# RPL3 Large ribosomal subunit protein uL3 in Candida albicans

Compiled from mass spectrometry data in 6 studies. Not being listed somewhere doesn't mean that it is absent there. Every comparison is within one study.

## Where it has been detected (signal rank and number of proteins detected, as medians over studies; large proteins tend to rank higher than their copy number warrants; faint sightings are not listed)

* cultured cells	rank 37 of 3600 (3 studies, 22 to 46)
* bone marrow-derived macrophages (Mus musculus with Candida albicans)	rank 190 of 9300 (1 study)

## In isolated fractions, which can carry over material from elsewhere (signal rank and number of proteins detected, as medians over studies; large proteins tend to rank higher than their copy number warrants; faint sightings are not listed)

* biofilm, extracellular vesicles	rank 80 of 400 (1 study)
* cultured cells, mitochondria	rank 320 of 2000 (1 study)